Plasmodium falciparum PF3D7_0819900 U6 snRNA-associated Sm-like protein LSm3, putative

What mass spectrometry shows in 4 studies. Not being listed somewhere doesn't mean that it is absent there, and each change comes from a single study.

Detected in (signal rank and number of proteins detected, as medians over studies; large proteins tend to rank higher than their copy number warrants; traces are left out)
cultured cells — #430 of 3500 (1 study)
cultured cells (Plasmodium falciparum with Homo sapiens) — #390 of 2500 (1 study)
asexual blood stage (Plasmodium falciparum with Homo sapiens) — #940 of 5900 (1 study)

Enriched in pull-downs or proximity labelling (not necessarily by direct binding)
anti-HA immunoprecipitates from Plasmodium falciparum DiCre clone II3 parasites in human erythrocytes at 16 h post-invasion | PfAP2-P-3HA pull-down vs control pull-down | 2× (n=3)